## Kidney proteome of wild-type C57BL/6 mice on a low-zinc diet (rows 1–374 of 2621)

Kidneys were taken from adult wild-type C57BL/6 mice, 11 to 13 weeks old, that had been fed a low-zinc diet for five weeks. Frozen kidneys were thawed and passed through a cell strainer. The released cells were pelleted and lysed in RIPA buffer, so the material is a crude cell lysate rather than a whole-tissue homogenate. These mice are the controls for animals lacking the zinc metallochaperone ZNG1.

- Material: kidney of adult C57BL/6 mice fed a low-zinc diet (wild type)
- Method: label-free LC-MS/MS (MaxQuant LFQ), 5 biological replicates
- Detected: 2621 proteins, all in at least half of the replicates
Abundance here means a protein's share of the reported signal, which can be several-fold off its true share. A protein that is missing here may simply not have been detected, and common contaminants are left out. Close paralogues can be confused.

1. Atp1a1 – Sodium/potassium-transporting ATPase subunit alpha-1 — 34000 ppm
2. Actb – Actin, cytoplasmic 1 — 32000 ppm
3. Atp5f1b – ATP synthase F(1) complex catalytic subunit beta, mitochondrial — 32000 ppm
4. Atp5f1a – ATP synthase F(1) complex subunit alpha, mitochondrial — 26000 ppm
5. Hbb-b1 – Hemoglobin subunit beta-1 — 23000 ppm
6. Hba – Hemoglobin subunit alpha — 21000 ppm
7. Slc25a5 – ADP/ATP translocase 2 — 16000 ppm
8. Lrp2 – Low-density lipoprotein receptor-related protein 2 — 16000 ppm
9. Cltc – Clathrin heavy chain 1 — 11000 ppm
10. Sptan1 – Spectrin alpha chain, non-erythrocytic 1 — 9900 ppm
11. Mdh2 – Malate dehydrogenase, mitochondrial — 9000 ppm
12. Atp1b1 – Sodium/potassium-transporting ATPase subunit beta-1 — 8800 ppm
13. Alb – Albumin — 8500 ppm
14. Sptbn1 – Spectrin beta chain, non-erythrocytic 1 — 8200 ppm
15. Cdh16 – Cadherin-16 — 7900 ppm
16. Aco2 – Aconitate hydratase, mitochondrial — 7100 ppm
17. Pdzk1 – Na(+)/H(+) exchange regulatory cofactor NHE-RF3 — 7100 ppm
18. Aldh6a1 – Methylmalonate-semialdehyde/malonate-semialdehyde dehydrogenase [acylating], mitochondrial — 7000 ppm
19. Sdha – Succinate dehydrogenase [ubiquinone] flavoprotein subunit, mitochondrial — 6100 ppm
20. Anpep – Aminopeptidase N — 6100 ppm
21. Hadha – Trifunctional enzyme subunit alpha, mitochondrial — 5900 ppm
22. Ndrg1 – Protein NDRG1 — 5600 ppm
23. Mtco2 – Cytochrome c oxidase subunit 2 — 5200 ppm
24. Pc – Pyruvate carboxylase, mitochondrial — 5200 ppm
25. Actn4 – Alpha-actinin-4 — 5000 ppm
26. Idh2 – Isocitrate dehydrogenase [NADP], mitochondrial — 4900 ppm
27. Atp5po – ATP synthase peripheral stalk subunit OSCP, mitochondrial — 4800 ppm
28. Uqcrc1 – Cytochrome b-c1 complex subunit 1, mitochondrial — 4800 ppm
29. Slc27a2 – Long-chain fatty acid transport protein 2 — 4800 ppm
30. Acsm2 – Acyl-coenzyme A synthetase ACSM2, mitochondrial — 4800 ppm
31. Vdac1 – Non-selective voltage-gated ion channel VDAC1 — 4800 ppm
32. Atp5pd – ATP synthase peripheral stalk subunit d, mitochondrial — 4300 ppm
33. Slc25a3 – Solute carrier family 25 member 3 — 4300 ppm
34. Ehhadh – Peroxisomal bifunctional enzyme — 4200 ppm
35. Aldh2 – Aldehyde dehydrogenase, mitochondrial — 4100 ppm
36. Acaa2 – 3-ketoacyl-CoA thiolase, mitochondrial — 4100 ppm
37. Ndufs1 – NADH-ubiquinone oxidoreductase 75 kDa subunit, mitochondrial — 4000 ppm
38. Hspd1 – 60 kDa heat shock protein, mitochondrial — 4000 ppm
39. Uqcrc2 – Cytochrome b-c1 complex subunit 2, mitochondrial — 3900 ppm
40. Mep1a – Meprin A subunit alpha — 3900 ppm
41. Hnrnpa2b1 – Heterogeneous nuclear ribonucleoproteins A2/B1 — 3800 ppm
42. Prdx5 – Peroxiredoxin-5, mitochondrial — 3800 ppm
43. Cox4i1 – Cytochrome c oxidase subunit 4 isoform 1, mitochondrial — 3700 ppm
44. Glud1 – Glutamate dehydrogenase 1, mitochondrial — 3500 ppm
45. Ggt1 – Glutathione hydrolase 1 proenzyme — 3500 ppm
46. Got2 – Aspartate aminotransferase, mitochondrial — 3400 ppm
47. Etfa – Electron transfer flavoprotein subunit alpha, mitochondrial — 3400 ppm
48. Slc4a4 – Electrogenic sodium bicarbonate cotransporter 1 — 3400 ppm
49. Ogdh – 2-oxoglutarate dehydrogenase complex component E1 — 3200 ppm
50. Atp6v1a – V-type proton ATPase catalytic subunit A — 3200 ppm
51. Hnrnpu – Heterogeneous nuclear ribonucleoprotein U — 3200 ppm
52. Acat1 – Acetyl-CoA acetyltransferase, mitochondrial — 3200 ppm
53. Acsl1 – Long-chain-fatty-acid--CoA ligase 1 — 3000 ppm
54. Hnrnpa3 – Heterogeneous nuclear ribonucleoprotein A3 — 2900 ppm
55. Acadm – Medium-chain specific acyl-CoA dehydrogenase, mitochondrial — 2900 ppm
56. Enpep – Glutamyl aminopeptidase — 2800 ppm
57. Hspa9 – Stress-70 protein, mitochondrial — 2800 ppm
58. Hadhb – Trifunctional enzyme subunit beta, mitochondrial — 2800 ppm
59. Aadat – Kynurenine/alpha-aminoadipate aminotransferase, mitochondrial — 2700 ppm
60. Atp6v1b2 – V-type proton ATPase subunit B, brain isoform — 2700 ppm
61. Etfb – Electron transfer flavoprotein subunit beta — 2700 ppm
62. Gapdh – Glyceraldehyde-3-phosphate dehydrogenase — 2700 ppm
63. Cat – Catalase — 2600 ppm
64. Ugt1a7 – UDP-glucuronosyltransferase 1A7 — 2500 ppm
65. Ndufv1 – NADH dehydrogenase [ubiquinone] flavoprotein 1, mitochondrial — 2500 ppm
66. Immt – MICOS complex subunit Mic60 — 2500 ppm
67. Myo6 – Unconventional myosin-VI — 2500 ppm
68. Aldob – Fructose-bisphosphate aldolase B — 2500 ppm
69. Vil1 – Villin-1 — 2500 ppm
70. Hspa8 – Heat shock cognate 71 kDa protein — 2500 ppm
71. Sardh – Sarcosine dehydrogenase, mitochondrial — 2500 ppm
72. Dld – Dihydrolipoyl dehydrogenase, mitochondrial — 2500 ppm
73. Cox6b1 – Cytochrome c oxidase subunit 6B1 — 2400 ppm
74. Flnb – Filamin-B — 2400 ppm
75. Mif – Macrophage migration inhibitory factor — 2400 ppm
76. Slc25a4 – ADP/ATP translocase 1 — 2400 ppm
77. Dhx9 – ATP-dependent RNA helicase A — 2300 ppm
78. Ezr – Ezrin — 2300 ppm
79. Acadvl – Very long-chain specific acyl-CoA dehydrogenase, mitochondrial — 2300 ppm
80. Cyc1 – Cytochrome c1, heme protein, mitochondrial — 2300 ppm
81. Vim – Vimentin — 2300 ppm
82. Atp5f1c – ATP synthase F(1) complex subunit gamma, mitochondrial — 2300 ppm
83. Keg1 – Glycine N-acyltransferase-like protein Keg1 — 2200 ppm
84. Gatm – Glycine amidinotransferase, mitochondrial — 2200 ppm
85. Mep1b – Meprin A subunit beta — 2200 ppm
86. Hspa5 – Endoplasmic reticulum chaperone BiP — 2100 ppm
87. Cycs – Cytochrome c, somatic — 2100 ppm
88. Decr1 – 2,4-dienoyl-CoA reductase [(3E)-enoyl-CoA-producing], mitochondrial — 2000 ppm
89. Ndufa9 – NADH dehydrogenase [ubiquinone] 1 alpha subcomplex subunit 9, mitochondrial — 2000 ppm
90. Fh – Fumarate hydratase, mitochondrial — 2000 ppm
91. Hadh – Hydroxyacyl-coenzyme A dehydrogenase, mitochondrial — 1900 ppm
92. Lmna – Prelamin-A/C — 1900 ppm
93. Aifm1 – Apoptosis-inducing factor 1, mitochondrial — 1900 ppm
94. Ndufs2 – NADH dehydrogenase [ubiquinone] iron-sulfur protein 2, mitochondrial — 1900 ppm
95. Cox5a – Cytochrome c oxidase subunit 5A, mitochondrial — 1800 ppm
96. Atp5mg – ATP synthase F(0) complex subunit g, mitochondrial — 1800 ppm
97. Ndufa10 – NADH dehydrogenase [ubiquinone] 1 alpha subcomplex subunit 10, mitochondrial — 1800 ppm
98. Atp5pb – ATP synthase peripheral stalk subunit b, mitochondrial — 1800 ppm
99. Tln1 – Talin-1 — 1800 ppm
100. Ces1d – Carboxylesterase 1D — 1800 ppm
101. Pdia3 – Protein disulfide-isomerase A3 — 1800 ppm
102. Sdhb – Succinate dehydrogenase [ubiquinone] iron-sulfur subunit, mitochondrial — 1800 ppm
103. Cs – Citrate synthase, mitochondrial — 1700 ppm
104. Aldh4a1 – Delta-1-pyrroline-5-carboxylate dehydrogenase, mitochondrial — 1700 ppm
105. Ctnna1 – Catenin alpha-1 — 1700 ppm
106. Cubn – Cubilin — 1700 ppm
107. Hist1h2bp/H2bc12/H2bc4/… – Histone H2B type 1-P — 1600 ppm
108. Suclg2 – Succinate--CoA ligase [GDP-forming] subunit beta, mitochondrial — 1600 ppm
109. Phb2 – Prohibitin-2 — 1600 ppm
110. Bdh1 – D-beta-hydroxybutyrate dehydrogenase, mitochondrial — 1600 ppm
111. Eef1a1 – Elongation factor 1-alpha 1 — 1600 ppm
112. Vdac2 – Non-selective voltage-gated ion channel VDAC2 — 1600 ppm
113. Acsm1 – Acyl-coenzyme A synthetase ACSM1, mitochondrial — 1600 ppm
114. Slc3a2 – Amino acid transporter heavy chain SLC3A2 — 1600 ppm
115. Ndufs3 – NADH dehydrogenase [ubiquinone] iron-sulfur protein 3, mitochondrial — 1600 ppm
116. Ugt1a2 – UDP-glucuronosyltransferase 1-2 — 1500 ppm
117. Fbp1 – Fructose-1,6-bisphosphatase 1 — 1500 ppm
118. Oxct1 – Succinyl-CoA:3-ketoacid coenzyme A transferase 1, mitochondrial — 1500 ppm
119. Ddx5 – Probable ATP-dependent RNA helicase DDX5 — 1500 ppm
120. Sfpq – Splicing factor, proline- and glutamine-rich — 1500 ppm
121. Slc25a13 – Electrogenic aspartate/glutamate antiporter SLC25A13, mitochondrial — 1500 ppm
122. Tubb4b/Tubb4a – Tubulin beta-4B chain — 1500 ppm
123. Slc12a1 – Solute carrier family 12 member 1 — 1500 ppm
124. Acadl – Long-chain specific acyl-CoA dehydrogenase, mitochondrial — 1500 ppm
125. Glyat – Glycine N-acyltransferase — 1500 ppm
126. Aass – Alpha-aminoadipic semialdehyde synthase, mitochondrial — 1500 ppm
127. Slc25a12 – Electrogenic aspartate/glutamate antiporter SLC25A12, mitochondrial — 1500 ppm
128. Abat – 4-aminobutyrate aminotransferase, mitochondrial — 1500 ppm
129. Myh9 – Myosin-9 — 1500 ppm
130. Etfdh – Electron transfer flavoprotein-ubiquinone oxidoreductase, mitochondrial — 1500 ppm
131. H1-4 – Histone H1.4 — 1500 ppm
132. Acox1 – Peroxisomal acyl-coenzyme A oxidase 1 — 1400 ppm
133. Pdha1 – Pyruvate dehydrogenase E1 component subunit alpha, somatic form, mitochondrial — 1400 ppm
134. Hsd3b4/Hsd3b5 – NADPH-dependent 3-keto-steroid reductase Hsd3b4 — 1400 ppm
135. Gnb2 – Guanine nucleotide-binding protein G(I)/G(S)/G(T) subunit beta-2 — 1400 ppm
136. Ass1 – Argininosuccinate synthase — 1400 ppm
137. Acss1 – Acetyl-coenzyme A synthetase 2-like, mitochondrial — 1400 ppm
138. Hnrnpl – Heterogeneous nuclear ribonucleoprotein L — 1400 ppm
139. Susd2 – Sushi domain-containing protein 2 — 1400 ppm
140. Hao2 – 2-Hydroxyacid oxidase 2 — 1400 ppm
141. Chdh – Choline dehydrogenase, mitochondrial — 1300 ppm
142. Isoc2a – Isochorismatase domain-containing protein 2A — 1300 ppm
143. Eno1 – Alpha-enolase — 1300 ppm
144. Vcl – Vinculin — 1300 ppm
145. Lmnb1 – Lamin-B1 — 1300 ppm
146. Enpp3 – Ectonucleotide pyrophosphatase/phosphodiesterase family member 3 — 1300 ppm
147. Dlat – Dihydrolipoyllysine-residue acetyltransferase component of pyruvate dehydrogenase complex, mitochondrial — 1300 ppm
148. Gatd3 – Glutamine amidotransferase-like class 1 domain-containing protein 3, mitochondrial — 1300 ppm
149. Uqcrfs1 – Cytochrome b-c1 complex subunit Rieske, mitochondrial — 1300 ppm
150. Oat – Ornithine aminotransferase, mitochondrial — 1300 ppm
151. Pdhb – Pyruvate dehydrogenase E1 component subunit beta, mitochondrial — 1300 ppm
152. Abcg2 – Broad substrate specificity ATP-binding cassette transporter ABCG2 — 1300 ppm
153. Hk1 – Hexokinase-1 — 1300 ppm
154. P4hb – Protein disulfide-isomerase — 1300 ppm
155. Slc25a11 – Mitochondrial 2-oxoglutarate/malate carrier protein — 1300 ppm
156. Hsd17b10 – 3-hydroxyacyl-CoA dehydrogenase type-2 — 1300 ppm
157. Slc25a10 – Mitochondrial dicarboxylate carrier — 1300 ppm
158. Mme – Neprilysin — 1200 ppm
159. Ugt3a2 – UDP-glucuronosyltransferase 3A2 — 1200 ppm
160. Tufm – Elongation factor Tu, mitochondrial — 1200 ppm
161. Matr3 – Matrin-3 — 1200 ppm
162. Phb1 – Prohibitin 1 — 1200 ppm
163. Hnrnpk – Heterogeneous nuclear ribonucleoprotein K — 1200 ppm
164. Cpt1a – Carnitine O-palmitoyltransferase 1, liver isoform — 1200 ppm
165. Cryzl2 – Quinone oxidoreductase-like protein 2 — 1200 ppm
166. Hnrnpd – Heterogeneous nuclear ribonucleoprotein D0 — 1200 ppm
167. Slc5a2 – Sodium/glucose cotransporter 2 — 1200 ppm
168. Ndufb10 – NADH dehydrogenase [ubiquinone] 1 beta subcomplex subunit 10 — 1200 ppm
169. Flna – Filamin-A — 1200 ppm
170. Shmt2 – Serine hydroxymethyltransferase, mitochondrial — 1200 ppm
171. Mtarc2 – Mitochondrial amidoxime reducing component 2 — 1200 ppm
172. Hsp90b1 – Endoplasmin — 1100 ppm
173. Acaa1a – 3-ketoacyl-CoA thiolase A, peroxisomal — 1100 ppm
174. Akr1a1 – Aldo-keto reductase family 1 member A1 — 1100 ppm
175. Prpf8 – Pre-mRNA-processing-splicing factor 8 — 1100 ppm
176. Atp5mf – ATP synthase F(0) complex subunit f, mitochondrial — 1100 ppm
177. Bphl – Serine hydrolase BPHL — 1100 ppm
178. Sod2 – Superoxide dismutase [Mn], mitochondrial — 1100 ppm
179. Ank3 – Ankyrin-3 — 1100 ppm
180. Slc4a1 – Band 3 anion transport protein — 1100 ppm
181. Snrnp200 – U5 small nuclear ribonucleoprotein 200 kDa helicase — 1100 ppm
182. Acads – Short-chain specific acyl-CoA dehydrogenase, mitochondrial — 1100 ppm
183. Cox6c – Cytochrome c oxidase subunit 6C — 1100 ppm
184. Lrpprc – Leucine-rich PPR motif-containing protein, mitochondrial — 1100 ppm
185. Hibadh – 3-hydroxyisobutyrate dehydrogenase, mitochondrial — 1100 ppm
186. Fmo1 – Flavin-containing monooxygenase 1 — 1100 ppm
187. Atp6v1e1 – V-type proton ATPase subunit E 1 — 1100 ppm
188. Ptbp1 – Polypyrimidine tract-binding protein 1 — 1100 ppm
189. Pccb – Propionyl-CoA carboxylase beta chain, mitochondrial — 1100 ppm
190. Hnrnpc – Heterogeneous nuclear ribonucleoproteins C1/C2 — 1100 ppm
191. Hnrnpm – Heterogeneous nuclear ribonucleoprotein M — 1100 ppm
192. Ace – Angiotensin-converting enzyme — 1000 ppm
193. Cltrn – Collectrin — 1000 ppm
194. Ndufv2 – NADH dehydrogenase [ubiquinone] flavoprotein 2, mitochondrial — 1000 ppm
195. Nherf1 – Na(+)/H(+) exchange regulatory cofactor NHE-RF1 — 1000 ppm
196. Ldhb – L-lactate dehydrogenase B chain — 1000 ppm
197. Hnrnpul2 – Heterogeneous nuclear ribonucleoprotein U-like protein 2 — 1000 ppm
198. Calr – Calreticulin — 1000 ppm
199. Idh3a – Isocitrate dehydrogenase [NAD] subunit alpha, mitochondrial — 1000 ppm
200. Aldh7a1 – Alpha-aminoadipic semialdehyde dehydrogenase — 1000 ppm
201. Mdh1 – Malate dehydrogenase, cytoplasmic — 990 ppm
202. Npm1 – Nucleophosmin — 990 ppm
203. Tuba4a – Tubulin alpha-4A chain — 990 ppm
204. Myo1c – Unconventional myosin-Ic — 990 ppm
205. Mccc1 – Methylcrotonoyl-CoA carboxylase subunit alpha, mitochondrial — 980 ppm
206. Dpp4 – Dipeptidyl peptidase 4 — 970 ppm
207. Cyb5b – Cytochrome b5 type B — 970 ppm
208. Rida – 2-iminobutanoate/2-iminopropanoate deaminase — 970 ppm
209. Itgb1 – Integrin beta-1 — 970 ppm
210. Ap2a2 – AP-2 complex subunit alpha-2 — 960 ppm
211. Tpm3 – Tropomyosin alpha-3 chain — 950 ppm
212. Ndufa13 – NADH dehydrogenase [ubiquinone] 1 alpha subcomplex subunit 13 — 950 ppm
213. Pcca – Propionyl-CoA carboxylase alpha chain, mitochondrial — 950 ppm
214. Suclg1 – Succinate--CoA ligase [ADP/GDP-forming] subunit alpha, mitochondrial — 940 ppm
215. Ctnnb1 – Catenin beta-1 — 930 ppm
216. Ap2b1 – AP-2 complex subunit beta — 930 ppm
217. Letm1 – Mitochondrial proton/calcium exchanger protein — 920 ppm
218. Gpx1 – Glutathione peroxidase 1 — 920 ppm
219. Tardbp – TAR DNA-binding protein 43 — 910 ppm
220. H1-0 – Histone H1.0 — 900 ppm
221. Anxa2 – Annexin A2 — 900 ppm
222. Rab1a – Ras-related protein Rab-1A — 900 ppm
223. Uqcrh – Cytochrome b-c1 complex subunit 6, mitochondrial — 890 ppm
224. Dpep1 – Dipeptidase 1 — 890 ppm
225. Echs1 – Enoyl-CoA hydratase, mitochondrial — 860 ppm
226. H2az2/H2az1 – Histone H2A.V — 860 ppm
227. Rpn1 – Dolichyl-diphosphooligosaccharide--protein glycosyltransferase subunit 1 — 860 ppm
228. Prdx3 – Thioredoxin-dependent peroxide reductase, mitochondrial — 850 ppm
229. Cpt2 – Carnitine O-palmitoyltransferase 2, mitochondrial — 840 ppm
230. Pgk1 – Phosphoglycerate kinase 1 — 840 ppm
231. Sfxn1 – Sideroflexin-1 — 840 ppm
232. Atp6v0a4 – V-type proton ATPase 116 kDa subunit a 4 — 840 ppm
233. Atp2a2 – Sarcoplasmic/endoplasmic reticulum calcium ATPase 2 — 840 ppm
234. Atp6v1h – V-type proton ATPase subunit H — 840 ppm
235. Gcdh – Glutaryl-CoA dehydrogenase, mitochondrial — 840 ppm
236. Ppia – Peptidyl-prolyl cis-trans isomerase A — 840 ppm
237. Acad10 – Acyl-CoA dehydrogenase family member 10 — 830 ppm
238. Ivd – Isovaleryl-CoA dehydrogenase, mitochondrial — 830 ppm
239. Cryz – Quinone oxidoreductase — 830 ppm
240. Hspe1 – 10 kDa heat shock protein, mitochondrial — 830 ppm
241. Sucla2 – Succinate--CoA ligase [ADP-forming] subunit beta, mitochondrial — 830 ppm
242. Cisd1 – CDGSH iron-sulfur domain-containing protein 1 — 830 ppm
243. Actn1 – Alpha-actinin-1 — 830 ppm
244. Uqcr10 – Cytochrome b-c1 complex subunit 9 — 820 ppm
245. Slc6a19 – Sodium-dependent neutral amino acid transporter B(0)AT1 — 820 ppm
246. Uqcrb – Cytochrome b-c1 complex subunit 7 — 820 ppm
247. Dbt – Lipoamide acyltransferase component of branched-chain alpha-keto acid dehydrogenase complex, mitochondrial — 820 ppm
248. Mpc2 – Mitochondrial pyruvate carrier 2 — 810 ppm
249. Prdx1 – Peroxiredoxin-1 — 800 ppm
250. Cyp2d26 – Cytochrome P450 2D26 — 800 ppm
251. Atp5me – ATP synthase F(0) complex subunit e, mitochondrial — 790 ppm
252. Slc22a12 – Solute carrier family 22 member 12 — 790 ppm
253. Alpl – Alkaline phosphatase, tissue-nonspecific isozyme — 790 ppm
254. Hsd11b2 – 11-beta-hydroxysteroid dehydrogenase type 2 — 790 ppm
255. Prodh – Proline dehydrogenase 1, mitochondrial — 790 ppm
256. Rpn2 – Dolichyl-diphosphooligosaccharide--protein glycosyltransferase subunit 2 — 790 ppm
257. Folh1 – Glutamate carboxypeptidase 2 — 780 ppm
258. Ckmt1 – Creatine kinase U-type, mitochondrial — 770 ppm
259. Tmt1a – Methyltransferase like 7A1 — 770 ppm
260. Slc5a10 – Sodium/mannose cotransporter SLC5A10 — 770 ppm
261. Rab7a – Ras-related protein Rab-7a — 760 ppm
262. Slc3a1 – Amino acid transporter heavy chain SLC3A1 — 760 ppm
263. Mccc2 – Methylcrotonoyl-CoA carboxylase beta chain, mitochondrial — 760 ppm
264. Ak4 – Adenylate kinase 4, mitochondrial — 750 ppm
265. Ndufb9 – NADH dehydrogenase [ubiquinone] 1 beta subcomplex subunit 9 — 750 ppm
266. Mtch2 – Mitochondrial carrier homolog 2 — 750 ppm
267. Canx – Calnexin — 750 ppm
268. Vcp – Transitional endoplasmic reticulum ATPase — 740 ppm
269. Vwa8 – von Willebrand factor A domain-containing protein 8 — 730 ppm
270. Eci1 – Enoyl-CoA delta isomerase 1, mitochondrial — 730 ppm
271. Vdac3 – Non-selective voltage-gated ion channel VDAC3 — 730 ppm
272. Eftud2 – 116 kDa U5 small nuclear ribonucleoprotein component — 730 ppm
273. Hnrnpab – Heterogeneous nuclear ribonucleoprotein A/B — 730 ppm
274. Lmnb2 – Lamin-B2 — 720 ppm
275. Myo7b – Unconventional myosin-VIIb — 720 ppm
276. Hp1bp3 – Heterochromatin protein 1-binding protein 3 — 720 ppm
277. Rpl4 – Large ribosomal subunit protein uL4 — 720 ppm
278. Hnrnpr – Heterogeneous nuclear ribonucleoprotein Q — 710 ppm
279. Nudt19 – Acyl-coenzyme A diphosphatase NUDT19 — 700 ppm
280. Plec – Plectin — 700 ppm
281. Cyb5r3 – NADH-cytochrome b5 reductase 3 — 690 ppm
282. Lonp1 – Lon protease homolog, mitochondrial — 690 ppm
283. Ndufa8 – NADH dehydrogenase [ubiquinone] 1 alpha subcomplex subunit 8 — 690 ppm
284. Aldh1l1 – Cytosolic 10-formyltetrahydrofolate dehydrogenase — 680 ppm
285. Cyb5a – Cytochrome b5 — 680 ppm
286. Samm50 – Sorting and assembly machinery component 50 homolog — 680 ppm
287. Por – NADPH--cytochrome P450 reductase — 680 ppm
288. Idh3g – Isocitrate dehydrogenase [NAD] subunit gamma 1, mitochondrial — 670 ppm
289. Ldhd – Probable D-lactate dehydrogenase, mitochondrial — 670 ppm
290. Ak2 – Adenylate kinase 2, mitochondrial — 660 ppm
291. Tf – Serotransferrin — 660 ppm
292. Dmgdh – Dimethylglycine dehydrogenase, mitochondrial — 660 ppm
293. Dlst – Dihydrolipoyllysine-residue succinyltransferase component of 2-oxoglutarate dehydrogenase complex, mitochondrial — 660 ppm
294. Hnrnpf – Heterogeneous nuclear ribonucleoprotein F — 660 ppm
295. C1qbp – Complement component 1 Q subcomponent-binding protein, mitochondrial — 660 ppm
296. Ndufs4 – NADH dehydrogenase [ubiquinone] iron-sulfur protein 4, mitochondrial — 660 ppm
297. Hsd17b4 – Peroxisomal multifunctional enzyme type 2 — 650 ppm
298. Ephx1 – Epoxide hydrolase 1 — 650 ppm
299. Ctnnd1 – Catenin delta-1 — 650 ppm
300. Ppa2 – Inorganic pyrophosphatase 2, mitochondrial — 650 ppm
301. Gpd2 – Glycerol-3-phosphate dehydrogenase, mitochondrial — 650 ppm
302. Aldh9a1 – 4-trimethylaminobutyraldehyde dehydrogenase — 640 ppm
303. Rdh16f2 – Cis-retinol/3alpha hydroxysterol short-chain dehydrogenase-like protein — 640 ppm
304. Opa1 – Dynamin-like GTPase OPA1, mitochondrial — 640 ppm
305. Rpsa – Small ribosomal subunit protein uS2 — 640 ppm
306. Gnai2 – Guanine nucleotide-binding protein G(i) subunit alpha-2 — 630 ppm
307. Scp2 – Sterol carrier protein 2 — 630 ppm
308. Hint2 – Adenosine 5'-monophosphoramidase HINT2 — 630 ppm
309. Nceh1 – Neutral cholesterol ester hydrolase 1 — 630 ppm
310. Slc23a1 – Solute carrier family 23 member 1 — 620 ppm
311. Cdh1 – Cadherin-1 — 620 ppm
312. Sord – Sorbitol dehydrogenase — 620 ppm
313. Rab11b/Rab11a – Ras-related protein Rab-11B — 610 ppm
314. Selenbp1/Selenbp2 – Methanethiol oxidase — 610 ppm
315. Prpf19 – Pre-mRNA-processing factor 19 — 610 ppm
316. Idh3b – Isocitrate dehydrogenase — 610 ppm
317. Sptbn2 – Spectrin beta chain — 600 ppm
318. Numa1 – Nuclear mitotic apparatus protein 1 — 600 ppm
319. Nme2 – Nucleoside diphosphate kinase B — 600 ppm
320. Nipsnap1 – Protein NipSnap homolog 1 — 590 ppm
321. Pecr – Peroxisomal trans-2-enoyl-CoA reductase — 590 ppm
322. Ndufa4 – Cytochrome c oxidase subunit NDUFA4 — 590 ppm
323. Hsp90ab1 – Heat shock protein HSP 90-beta — 580 ppm
324. Hnrnpa1 – Heterogeneous nuclear ribonucleoprotein A1 — 580 ppm
325. Gk – Glycerol kinase — 580 ppm
326. Krt18 – Keratin, type I cytoskeletal 18 — 580 ppm
327. Ndufs8 – NADH dehydrogenase [ubiquinone] iron-sulfur protein 8, mitochondrial — 580 ppm
328. Erlin2 – Erlin-2 — 570 ppm
329. Krt7 – Keratin, type II cytoskeletal 7 — 570 ppm
330. Idh1 – Isocitrate dehydrogenase [NADP] cytoplasmic — 570 ppm
331. Msn – Moesin — 570 ppm
332. Gnb1 – Guanine nucleotide-binding protein G(I)/G(S)/G(T) subunit beta-1 — 570 ppm
333. Atp6v0d1 – V-type proton ATPase subunit d 1 — 560 ppm
334. Uqcrq – Cytochrome b-c1 complex subunit 8 — 560 ppm
335. Clic5 – Chloride intracellular channel protein 5 — 560 ppm
336. Slc34a1 – Sodium-dependent phosphate transport protein 2A — 560 ppm
337. Srsf1 – Serine/arginine-rich splicing factor 1 — 560 ppm
338. Ddost – Dolichyl-diphosphooligosaccharide--protein glycosyltransferase 48 kDa subunit — 560 ppm
339. Abcd3 – ATP-binding cassette sub-family D member 3 — 560 ppm
340. Ncl – Nucleolin — 550 ppm
341. Kyat3 – Kynurenine--oxoglutarate transaminase 3 — 550 ppm
342. Syne2 – Nesprin-2 — 550 ppm
343. Mtco1 – Cytochrome c oxidase subunit 1 — 550 ppm
344. Cbr1 – Carbonyl reductase [NADPH] 1 — 550 ppm
345. H1-3 – Histone H1.3 — 550 ppm
346. Ndufa12 – NADH dehydrogenase [ubiquinone] 1 alpha subcomplex subunit 12 — 540 ppm
347. U2af2 – Splicing factor U2AF 65 kDa subunit — 540 ppm
348. Rdx – Radixin — 530 ppm
349. Acy3 – N-acyl-aromatic-L-amino acid amidohydrolase (carboxylate-forming) — 530 ppm
350. Atp6v1c1 – V-type proton ATPase subunit C 1 — 530 ppm
351. Aqp1 – Aquaporin-1 — 530 ppm
352. Hoga1 – 4-hydroxy-2-oxoglutarate aldolase, mitochondrial — 530 ppm
353. Tpr – Nucleoprotein TPR — 520 ppm
354. Trap1 – Heat shock protein 75 kDa, mitochondrial — 520 ppm
355. Rab14 – Ras-related protein Rab-14 — 520 ppm
356. Dhrs4 – Dehydrogenase/reductase SDR family member 4 — 520 ppm
357. Krt8 – Keratin, type II cytoskeletal 8 — 520 ppm
358. Tpi1 – Triosephosphate isomerase — 520 ppm
359. Sdhc – Succinate dehydrogenase cytochrome b560 subunit, mitochondrial — 510 ppm
360. Slc22a8 – Organic anion transporter 3 — 510 ppm
361. Hnrnph1 – Heterogeneous nuclear ribonucleoprotein H — 510 ppm
362. Ephx2 – Bifunctional epoxide hydrolase 2 — 510 ppm
363. Sf3b3 – Splicing factor 3B subunit 3 — 510 ppm
364. H4c1 – Histone H4 — 510 ppm
365. Pkm – Pyruvate kinase PKM — 510 ppm
366. Ranbp2 – E3 SUMO-protein ligase RanBP2 — 500 ppm
367. Cyp2j5 – Cytochrome P450 2J5 — 500 ppm
368. Ganab – Neutral alpha-glucosidase AB — 500 ppm
369. Mmut – Methylmalonyl-CoA mutase, mitochondrial — 500 ppm
370. Ppp1ca – Serine/threonine-protein phosphatase PP1-alpha catalytic subunit — 490 ppm
371. Sf3b1 – Splicing factor 3B subunit 1 — 490 ppm
372. Hmgcl – Hydroxymethylglutaryl-CoA lyase, mitochondrial — 490 ppm
373. Acot2 – Acyl-coenzyme A thioesterase 2, mitochondrial — 490 ppm
374. Abcc2 – ATP-binding cassette sub-family C member 2 — 490 ppm

The sodium/potassium ATPase and mitochondrial respiratory proteins rank near the top, alongside proximal tubule markers such as megalin (Lrp2), Slc27a2, Acsm2, Anpep, Mep1a and Ggt1. Hemoglobin and albumin come from blood retained in the tissue.